Title: Drosophila melanogaster Hsc70Cb, isoform A (Hsp110)

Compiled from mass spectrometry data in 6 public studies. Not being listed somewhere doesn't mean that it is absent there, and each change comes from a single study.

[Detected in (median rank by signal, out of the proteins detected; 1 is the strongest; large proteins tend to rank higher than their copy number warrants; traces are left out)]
- testis — #22 of 5700 (1 study)
- S2 cells (Drosophila melanogaster with Cricket paralysis virus) — #36 of 1400 (1 study)
- S2 cells — #39 of 1400 (1 study)
- prepupa — #310 of 6900 (1 study)
- embryo — #150 of 1600 (1 study)
- larva — #580 of 5100 (2 studies, 570 to 600)

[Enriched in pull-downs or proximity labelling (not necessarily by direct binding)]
- dSTING-MiniTurbo pull-down vs EGFP control [streptavidin pull-downs of biotinylated proteins from Drosophila S2 cells]: 2× (n=6)